# 12-Dehydrocholic acid

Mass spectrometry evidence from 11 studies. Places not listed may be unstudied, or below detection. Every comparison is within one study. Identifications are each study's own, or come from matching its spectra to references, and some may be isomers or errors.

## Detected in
* feces (Homo sapiens)	2 studies
* urine (Homo sapiens)	2 studies
* colon contents (Mus musculus)	2 studies
* cecal contents (Mus musculus)	2 studies
* blood plasma (Mus musculus)	1 study
* cecum (Mus musculus)	1 study
* colon mucosa (Mus musculus)	1 study
* proximal small intestine contents (Mus musculus)	1 study
* mid small intestine contents (Mus musculus)	1 study
* distal small intestine contents (Mus musculus)	1 study
* feces (Mus musculus)	1 study
* feces (Mus musculus with Limosilactobacillus reuteri)	1 study
* feces (microbial community with Homo sapiens)	1 study

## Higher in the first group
* caecal contents of adult male conventional C57BL/6J mice; restraint stress (collected 45 min later) vs naive: 4.2x (n=7)

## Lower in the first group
* luminal contents of the cecum of C57BL/6 mice; amoxicillin vs vehicle: 8.3x (n=6)
* luminal contents of the distal small intestine of C57BL/6 mice; amoxicillin vs vehicle: 44x (n=6)
* stool of people with primary Clostridioides difficile infection; week 4 vs week 1 after diagnosis: 3.7x (n=36)
* luminal contents of the mid small intestine of C57BL/6 mice; amoxicillin vs vehicle: 32x (n=6)
* luminal contents of the proximal small intestine of C57BL/6 mice; amoxicillin vs vehicle: 47x (n=6)